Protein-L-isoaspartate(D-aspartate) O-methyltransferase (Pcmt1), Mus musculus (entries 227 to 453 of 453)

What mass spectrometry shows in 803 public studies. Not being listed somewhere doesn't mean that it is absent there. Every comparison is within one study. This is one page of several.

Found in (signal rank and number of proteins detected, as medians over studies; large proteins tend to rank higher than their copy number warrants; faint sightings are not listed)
- posterior presomitic mesoderm: no. 2000 of 7400 (1 study)
- cone photoreceptors: no. 780 of 1100 (1 study)
- AML12 cells: no. 1500 of 4100 (3 studies, 830 to 1800)
- osteoclasts: no. 1400 of 3400 (1 study)
- Pfa1 embryonic fibroblasts: no. 1000 of 1900 (1 study)
- cecum: no. 1500 of 4200 (1 study)
- colon (Mus musculus with Citrobacter rodentium): no. 1600 of 4700 (1 study)
- cytotoxic T cells: no. 1900 of 6600 (5 studies, 1500 to 2000)
- small intestine: no. 1800 of 6000 (2 studies, 1400 to 2300)
- subcutaneous white adipose tissue: no. 1900 of 6100 (3 studies, 1400 to 2000)
- anterior presomitic mesoderm: no. 2100 of 7500 (1 study)
- kidney: no. 1700 of 5200 (22 studies, middle half 1500 to 2100)
- Hoxb8-FL cells: no. 1200 of 2600 (1 study)
- Pfa1 cells: no. 1500 of 4100 (1 study)
- pancreatic cancer cells: no. 2100 of 7100 (1 study)
- pancreatic beta cells: no. 1300 of 2700 (2 studies, 350 to 2200)
- liver-recruited macrophages: no. 1700 of 4600 (1 study)
- pancreatic epithelial cells: no. 1800 of 5400 (1 study)
- retinal progenitor cells: no. 1700 of 4700 (1 study)
- gastruloids: no. 1800 of 5000 (1 study)
- B16 cells: no. 1900 of 5600 (1 study)
- skin: no. 1300 of 2600 (4 studies, 910 to 2200)
- Y1 cells: no. 1500 of 3400 (1 study)
- prostate: no. 1400 of 3100 (2 studies, 990 to 1800)
- CLU177 cells: no. 1600 of 4100 (1 study)
- leukemia stem cells: no. 2000 of 6100 (2 studies, 1500 to 2500)
- primary myoblasts: no. 1900 of 5000 (2 studies, 950 to 2800)
- oocytes: no. 1200 of 2000 (7 studies, 280 to 3400)
- splenic red pulp macrophages: no. 2100 of 6400 (1 study)
- CGR8 cells: no. 2100 of 6000 (1 study)
- late 2-cell embryo: no. 1900 of 5200 (2 studies, 1600 to 2300)
- KP-1 cells: no. 1600 of 3600 (1 study)
- colon epithelium (Mus musculus with Citrobacter rodentium): no. 2200 of 6300 (1 study)
- blastocyst: no. 1800 of 4300 (4 studies, 1100 to 3700)
- colon: no. 1700 of 3700 (10 studies, middle half 1100 to 2000)
- urine: no. 1200 of 2000 (1 study)
- bone marrow-derived dendritic cells (Mus musculus with Murine coronavirus): no. 1400 of 2600 (1 study)
- LLC cells: no. 2100 of 5500 (1 study)
- primary hepatocytes: no. 2000 of 4900 (2 studies, 1400 to 2500)
- splenic CD4+ T cells: no. 1200 of 1700 (1 study)
- cardiac outflow tract: no. 2200 of 6200 (1 study)
- granulosa cells: no. 1600 of 3200 (1 study)
- bone marrow-derived dendritic cells: no. 1500 of 2900 (2 studies, 1100 to 2000)
- liver: no. 2000 of 5100 (77 studies, middle half 1700 to 2400)
- lineage-negative bone marrow cells: no. 1800 of 4000 (1 study)
- embryonic stem cells: no. 2000 of 5000 (25 studies, middle half 1700 to 2700)
- jejunum: no. 2200 of 5400 (3 studies, 1600 to 3700)
- neural progenitor cells: no. 2000 of 4600 (2 studies, 1100 to 2900)
- podocytes: no. 2200 of 5500 (2 studies, 1600 to 2800)
- head: no. 2200 of 5800 (1 study)
- calvaria: no. 2000 of 4600 (1 study)
- spinal cord stem cell cultures: no. 2100 of 4900 (1 study)
- late 1-cell embryo: no. 2100 of 5200 (2 studies, 1800 to 2500)
- saliva: no. 1500 of 2700 (1 study)
- superior mesenteric artery: no. 1500 of 2400 (1 study)
- colon epithelial cells: no. 2300 of 5800 (4 studies, 1600 to 3500)
- cortical GFP-negative cells: no. 2000 of 4700 (1 study)
- naive CD8+ T cells: no. 2100 of 4700 (2 studies, 1800 to 2400)
- Th17 cells: no. 2100 of 4600 (2 studies, 2000 to 2100)
- liver endothelial cells: no. 1900 of 4100 (1 study)
- embryo: no. 2200 of 5400 (2 studies, 1800 to 2700)
- synovial fluid: no. 1400 of 2000 (1 study)
- Th2 cells: no. 2600 of 7200 (2 studies, 2000 to 3200)
- nucleus pulposus: no. 2000 of 4300 (1 study)
- ileum: no. 2000 of 3800 (2 studies, 980 to 2900)
- J774A.1 cells: no. 2400 of 5900 (1 study)
- intestinal organoids: no. 2100 of 4600 (3 studies, 1500 to 2700)
- T-cell blasts: no. 2100 of 4100 (1 study)
- mesangial cells: no. 1900 of 3500 (1 study)
- mIMCD-3 cells: no. 2400 of 5100 (2 studies, 1700 to 3100)
- iKras PDAC cells: no. 2400 of 5100 (1 study)
- proximal colon: no. 2600 of 5900 (1 study)
- fetal liver HSPCs: no. 2100 of 3800 (1 study)
- distal colon: no. 2600 of 6000 (1 study)
- subcutaneous adipose tissue: no. 2700 of 6200 (2 studies, 2100 to 3400)
- muscle satellite cells: no. 1800 of 2700 (1 study)
- E0771 cells: no. 2800 of 6000 (1 study)
- glomerular endothelial cells: no. 2300 of 4000 (1 study)
- visceral adipose tissue: no. 2900 of 6300 (2 studies, 2400 to 3400)
- intestinal epithelial cells: no. 3100 of 7300 (1 study)
- kidney medullary cells: no. 2400 of 4200 (1 study)
- spinal cord neural stem cells: no. 2700 of 5400 (1 study)
- blood myeloid cells: no. 2900 of 6000 (1 study)
- kidney tubules: no. 3000 of 6100 (2 studies, 2400 to 3500)
- MH22a cells: no. 3100 of 6300 (1 study)
- pancreatic cancer organoids: no. 2900 of 5100 (1 study)
- activated CD4+ T cells: no. 3100 of 4800 (1 study)
- hippocampal graft (Homo sapiens with Mus musculus): no. 3900 of 7600 (1 study)
- spinal cord macrophages: no. 4200 of 8400 (1 study)
- forebrain excitatory neurons: no. 3200 of 4700 (1 study)
- tenocytes: no. 4200 of 6200 (1 study)
- ML-1 cells: no. 4800 of 7000 (1 study)
- mammary xenograft tumor (Homo sapiens with Mus musculus): no. 5400 of 8100 (1 study)

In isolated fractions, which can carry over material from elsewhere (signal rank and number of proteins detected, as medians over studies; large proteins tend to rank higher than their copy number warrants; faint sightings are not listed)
- MIN6 cells, culture medium: no. 90 of 1100 (1 study)
- triceps brachii muscle, soluble fraction: no. 100 of 720 (1 study)
- cortical neuron neurites, neurites: no. 270 of 4500 (1 study)
- hippocampus, cytosol: no. 390 of 7800 (1 study)
- cerebral cortex, cytosol: no. 400 of 8200 (1 study)
- brain, synaptoneurosomes: no. 380 of 4300 (1 study)
- hippocampus, soluble fraction: no. 230 of 1500 (1 study)
- cerebral cortex, synaptoneurosomes: no. 450 of 5500 (2 studies, 440 to 450)
- cortical neuron soma, soma: no. 530 of 5800 (1 study)
- gastrocnemius muscle, soluble fraction: no. 480 of 4300 (1 study)
- brain, peptide fraction (molecular weight cut-off filtrate): no. 190 of 680 (1 study)
- synaptosomes: no. 360 of 2300 (2 studies, 300 to 420)
- brain endothelial cells, extracellular vesicles: no. 550 of 4900 (1 study)
- MC38 cells, culture medium: no. 340 of 1800 (1 study)
- striatum, synaptosomes: no. 720 of 7800 (1 study)
- heart, membranes: no. 580 of 4900 (1 study)
- liver, mitochondria: no. 400 of 2000 (1 study)
- cerebral cortex, synaptosomes: no. 750 of 6400 (2 studies, 530 to 980)
- heart, mitochondria: no. 480 of 2400 (2 studies, 400 to 560)
- hippocampus, synaptosomes: no. 620 of 3900 (6 studies, 570 to 970)
- cortical cultures, culture medium (Mus musculus with Human alphaherpesvirus 1): no. 510 of 2600 (1 study)
- brain, mitochondria: no. 530 of 2700 (2 studies, 480 to 580)
- C2C12 cells, cytoplasm: no. 850 of 6900 (1 study)
- mesothelial cells, cytosol: no. 680 of 4200 (1 study)
- dental epithelium, nucleus: no. 470 of 2000 (1 study)
- hippocampus, P2 membrane fraction: no. 580 of 2900 (1 study)
- cancer-associated fibroblasts, culture medium: no. 630 of 3400 (1 study)
- pancreatic cancer cells, culture medium: no. 580 of 2800 (1 study)
- cortical cultures, culture medium: no. 560 of 2500 (1 study)
- brain, membranes: no. 540 of 2300 (2 studies, 300 to 780)
- spinal cord, insoluble fraction: no. 700 of 3800 (1 study)
- GT1-7 cells, mitochondria: no. 670 of 3400 (1 study)
- GT1-7 cells, light organelle pellet: no. 690 of 3500 (1 study)
- inferior colliculus, synaptosome-enriched P2 fraction: no. 810 of 4700 (1 study)
- skeletal muscle, soluble fraction: no. 670 of 3100 (1 study)
- bone marrow, cytoplasm: no. 1100 of 7300 (1 study)
- embryonic fibroblasts, cytoplasm: no. 560 of 2000 (1 study)
- brain, synaptic vesicles: no. 740 of 3100 (1 study)
- bone marrow neutrophils, neutrophil extracellular traps (Mus musculus with SFTS virus): no. 880 of 4200 (1 study)
- brain microvessels, microvascular fragments: no. 1300 of 9100 (1 study)
- striatum, synaptic membranes: no. 680 of 2400 (1 study)
- lung, nuclear extract: no. 1200 of 7400 (1 study)
- hippocampus, FACS-sorted mossy fiber synaptosomes: no. 720 of 2400 (1 study)
- kidney, nuclear extract: no. 1200 of 7200 (1 study)
- brown adipose tissue, mitochondria: no. 1000 of 4300 (1 study)
- bone marrow neutrophils, neutrophil extracellular traps: no. 1100 of 4600 (1 study)
- frontal cortex, synaptosomes: no. 880 of 3000 (1 study)
- mesothelial cells, membranes: no. 1300 of 6000 (1 study)
- stem cells, chromatin: no. 1200 of 4300 (1 study)
- brain and spinal cord, myelin: no. 1200 of 4400 (1 study)
- gonadal white adipocytes, culture medium: no. 1700 of 6900 (1 study)
- bone marrow, membranes: no. 2300 of 8500 (1 study)

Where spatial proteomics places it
- actin-binding proteins: cortical neurons

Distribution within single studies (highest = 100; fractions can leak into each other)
- brain 100, kidney 23, liver 20
- thymus 100, spleen 76, lung 67, kidney 26
- skeletal muscle 100, muscle-tendon junction 63, tendon 19
- brain 100, kidney 30, liver 25
- brain 100, heart 82, skeletal muscle 81, lung 38, down to liver 13
- dorsal spinal cord 100, sciatic nerve 62, dorsal root ganglion 31, paw skin 16
- fractions of neural stem cells: cytosol 100, whole 55, nucleus 16
- fractions of 4T1 cells: motile vesicles 100, blebbisomes 54, 2800 g pellet 38, large extracellular vesicles 37, down to small extracellular vesicles 29

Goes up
- 3T3-L1 adipocytes differentiated in culture; Lactobacillus reuteri lysate vs untreated, day 8 of differentiation: 1.6× (n=4)
- primary B cells from mouse lymph nodes, activated in culture; rapamycin vs no rapamycin, both with anti-IgM + anti-CD40 + IL-4: 1.6× (n=3)
- brain of C57BL/6J mice; 4 weeks vs 1 week of age: 2.1× (n=9)
- mouse embryonic stem cells (E14TG2a) differentiated towards epiblast-like cells; 48 h of epiblast-like cell induction vs untreated: 1.5× (n=4)
- ultrapure mitochondria isolated from hearts of 17-week-old mice; Ssbp1 knockout vs control: 1.4× (n=5)
- neutrophils differentiated from mouse Hoxb8 cells for 4 days vs mouse Hoxb8 cell-derived progenitors, before differentiation; day 4 neutrophils vs day 0 progenitors, control cells: 1.9× (n=3)
- cytoplasmic fraction of livers from 3-month-old C57BL/6 mice; hepatocyte-specific Atg7 knockout vs control: 1.9×
- cytoplasmic fraction of livers from 3-month-old C57BL/6 mice; hepatocyte Atg7 knockout with p62 S351A vs control: 1.7×
- cytoplasmic fraction of livers from 3-month-old C57BL/6 mice; hepatocyte Atg7 knockout with p62 T352A vs control: 1.6×
- cultured primary mouse mast cells; IgE and IL-33 vs untreated: 1.5× (n=4)
- cultured primary mouse mast cells; IL-4 and IL-33 vs untreated: 1.8× (n=4)
- cultured primary mouse mast cells; IgE, IL-4 and IL-33 vs untreated: 1.7× (n=4)
- oocytes isolated from mouse ovaries; postnatal day 15 vs day 10: 1.8× (n=6)
- sciatic nerve of C57BL/6J mice; 14-week-old vs 4-week-old females: 1.5× (n=3)

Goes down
- aorta of Ldlr-deficient mice; high-fat diet vs regular chow diet, 6 months: 3× (n=4)
- primary B cells from mouse lymph nodes; activated vs naive: 1.6× (n=3)
- B cells purified from lymph nodes of adult C57BL/6 mice; anti-CD40 + IL-4 (40 h) vs naive: 2.5× (n=3)
- B cells purified from lymph nodes of adult C57BL/6 mice; anti-IgM + anti-CD40 (40 h) vs naive: 1.9× (n=3)
- B cells purified from lymph nodes of adult C57BL/6 mice; anti-IgM + anti-CD40 + IL-4 (40 h) vs naive: 2.4× (n=3)
- B cells purified from lymph nodes of adult C57BL/6 mice; anti-IgM + IL-4 (40 h) vs naive: 2.4× (n=3)
- blastocysts from C57BL/6J female x PWK/PhJ male mice, cultured in vitro from 8-cell embryos vs full-grown oocytes of C57BL/6J female mice; blastocyst vs full-grown oocyte: 2.1× (n=2)
- membrane fraction of bone marrow cells from INR leukemic mice co-cultured with bone marrow endothelial cells; Compound 27 Elovl1 inhibitor (7 days) vs vehicle: 2.3× (n=3)
- bone marrow-derived macrophages from C57BL/6 mice differentiated in culture with M-CSF; PGN4.9 nanoadjuvant vs no nanoadjuvant, in IL-4-polarised macrophages: 3.5× (n=3)
- CD8+ T cells from wild-type mice; CD3/CD28 stimulation for 48 h vs not stimulated, Foxk1 knockout: 2.1× (n=4)
- EpCAM+ colonic epithelial cells sorted from distal colon of C57BL/6 mice; wild-type C. rodentium-attached cells (6 dpi) vs uninfected: 1.6× (n=3)
- EpCAM+ colonic epithelial cells sorted from distal colon of C57BL/6 mice; CRM12 C. rodentium-attached cells (6 dpi) vs uninfected: 1.4× (n=3)
- mouse embryonic fibroblasts and early iPSC colonies during reprogramming with Yamanaka factors; CYLD-deficient vs wild-type, day 3 of reprogramming: 1.9× (n=3)
- mouse embryonic fibroblasts and early iPSC colonies during reprogramming with Yamanaka factors; CYLD-deficient vs wild-type, day 4 of reprogramming: 2× (n=3)
- femoral diaphysis of C57BL/6J mice flown on the International Space Station; microgravity vs artificial 1 g, both during spaceflight: 2.6× (n=5)
- gastrocnemius muscle of adult male mice; COX10 knockout vs wild type: 1.9× (n=3)
- mouse embryonic stem cell-derived gastruloids; 72 h vs 0 h: 1.6× (n=3)
- heart of mice fed regular chow or nicotinamide riboside chow; Taz knockout vs wild type, both on regular chow: 2× (n=6)
- intestinal epithelial cells isolated from the colon of mice; wild-type Citrobacter rodentium infection vs uninfected: 1.5× (n=2)
- lung of mice; Pcmt1 knockout vs wild type: 2.9× (n=3)
- oocyte-like cells (mini-oocytes) induced in culture from mouse embryonic stem cells vs fully grown oocytes collected from ovaries of mice; 4F mini-oocytes (day 21) vs in vivo fully grown oocytes: 3.1× (n=3)
- oocyte-like cells (mini-oocytes) induced in culture from mouse embryonic stem cells vs fully grown oocytes collected from ovaries of mice; 8F mini-oocytes (day 21) vs in vivo fully grown oocytes: 2.6× (n=3)
- naive CD4+ T cells purified from spleens of mice; 24 h activation with anti-CD3/CD28 vs resting, young mice: 1.6× (n=3)
- oocytes isolated from mouse ovaries; postnatal day 5 vs day 2: 1.8× (n=6)
- serum-free conditioned medium of mouse RAW264.7 macrophage cells; DMXAA (4 h) vs DMSO: 1.6× (n=3)
- right ventricle of mice; Pkp2 conditional knockout vs control: 1.4× (n=5)
- flow-sorted splenic CD4+ T cells from Plasmodium chabaudi-infected mice at day 6 of infection; activated (CD11a-positive) vs control (CD11a-negative) CD4+ T cells, in wild-type mice: 2.1× (n=3)
- synaptic membrane fraction from striatum of mice; glutamatergic neuron-specific Fbxo7 knockout vs wild type: 1.5× (n=3)
- testis of 11-month-old male mice; human aromatase overexpression (AROM+) vs wild type: 2× (n=3)
- testes of adult mice; Mov10l1 conditional knockout vs littermate control: 1.7× (n=5)
- testis of six-week-old male C57 mice; NHWD870 (4 mg/kg, 3 weeks) vs untreated: 1.3× (n=3)

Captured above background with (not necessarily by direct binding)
- affinity pull-downs from cultured mouse cells; wild-type bait pull-down vs control pull-down: 2.5× (n=3)
- affinity pull-downs from cultured mouse cells; TBK1 pull-down vs GFP alone: 6.5× (n=8)
- affinity pull-downs from cultured mouse cells; TUBA4A pull-down vs GFP alone: 22× (n=8)
- streptavidin pull-downs from biotin-labelled mouse IMCD3 cells; cilia-targeted BioID2 vs BioID2 alone, both wild type: 2.1× (n=6, technical repeats)
- streptavidin pull-downs from mouse IMCD3 cells expressing BioID2 fusion constructs; cilia-targeted BioID2 vs BioID2 alone, in Dlg1 knockout cells: 2.1× (n=6, technical repeats)
- benzonase-treated chromatin immunoprecipitates from formaldehyde-crosslinked liver of C57BL/6N mice; BMAL1 pull-down vs IgG control, with benzonase: quantified only in BMAL1 (n=4)
- streptavidin pull-downs from plantar paw skin of adult mice fed biotin water; Advillin-Cre TurboID vs Cre-negative control, both given biotin water: 3.1× (n=9)
- streptavidin pull-downs from striatum of adult mice with APEX2 expressed in dopaminergic neurons; APEX2 labeling vs APEX2-negative control: 18× (n=4)

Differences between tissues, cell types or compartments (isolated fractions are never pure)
- extracellular vesicles from mouse 4T1 breast cancer cells; MoVes vs small EVs: 3.8× higher (n=3)
- extracellular vesicles from mouse 4T1 breast cancer cells; MoVes vs large EVs: 2.2× higher (n=3)
- Mus musculus; brain capillary fraction vs whole brain lysate: 5.3× lower (n=4)
- Mus musculus; isolated brain endothelial cells vs full brain tissue: 2.5× lower (n=4)
- Mus musculus synaptic membranes; cerebellum vs hippocampus, males: 1.5× higher (n=4)
- Mus musculus; GFP-positive interneurons vs GFP-negative cells, both sham: 2.9× higher (n=6)
- Mus musculus; dorsal spinal cord vs dorsal root ganglia: 3.2× higher (n=6)
- Mus musculus; kidney vs brain: 4.5× lower (n=2)
- Mus musculus; kidney vs brain: 3.4× lower (n=2)
- Mus musculus nuclear extract; kidney vs liver, ZT4: 3.5× higher (n=3)
- Mus musculus nuclear extract; kidney vs liver, ZT7: 2.5× higher (n=3)
- Mus musculus; liver vs brain: 4.9× lower (n=2)
- Mus musculus; liver vs brain: 4.1× lower (n=2)
- Mus musculus; lung vs kidney: 2.3× higher (n=3)
- Mus musculus nuclear extract; lung vs liver, ZT7: 3.7× higher (n=3)
- mouse neural stem cells; nucleus vs whole cell input: 3.6× lower (n=4)
- mouse neural stem cells; nucleus vs cytosol: 6.3× lower (n=4)
- Mus musculus; sorted mast cells vs total peritoneal exudate cells: 1.9× higher (n=6)
- soleus muscle of mice, dissected into parts; tendon vs central muscle: 5× lower (n=4)
- soleus muscle of mice, dissected into parts; tendon vs muscle-tendon junction: 3.5× lower (n=4)